## Rattus norvegicus Dgkz (Diacylglycerol kinase zeta)

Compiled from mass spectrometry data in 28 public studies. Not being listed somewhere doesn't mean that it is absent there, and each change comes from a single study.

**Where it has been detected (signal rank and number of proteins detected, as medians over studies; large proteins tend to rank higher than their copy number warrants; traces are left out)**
  thymus: #770 of 3800 (1 study)
  NR8383 cells: #1200 of 6000 (1 study)
  lateral septum: #1100 of 3800 (1 study)
  cerebellum molecular layer: #1300 of 5100 (1 study)
  nucleus accumbens: #1500 of 5900 (2 studies, 530 to 2500)
  cerebellar white matter: #1900 of 4900 (1 study)
  hippocampus: #2100 of 5200 (6 studies, 1200 to 3000)
  spinal cord: #2300 of 5600 (2 studies, 1300 to 3400)
  cerebral cortex: #2100 of 3900 (1 study)
  brain: #2100 of 3900 (3 studies, 1200 to 2800)
  medial prefrontal cortex: #2300 of 4500 (1 study)
  frontal cortex: #2700 of 5800 (2 studies, 2400 to 3100)
  heart: #3000 of 6500 (2 studies, 2400 to 3600)
  neocortex: #2200 of 3300 (1 study)
  left atrium: #3000 of 5600 (1 study)
  right atrium: #3100 of 5700 (1 study)
  right ventricle: #3100 of 5300 (1 study)
  left ventricle: #3200 of 5400 (1 study)
  neurointermediate lobe of pituitary: #3800 of 7400 (2 studies, 3600 to 4000)
  INS-1 cells: #3200 of 5000 (1 study)
  glomerulus: #3600 of 6200 (1 study)
  INS-1E cells: #5900 of 10000 (1 study)

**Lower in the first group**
  hippocampus of 8.5-month-old male rats | NHE6 knockout vs wild type | 1.4-fold (n=7)

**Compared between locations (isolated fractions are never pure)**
  Rattus norvegicus INS-1E cells | cytoplasm vs total lysate | 1.6-fold higher (n=3)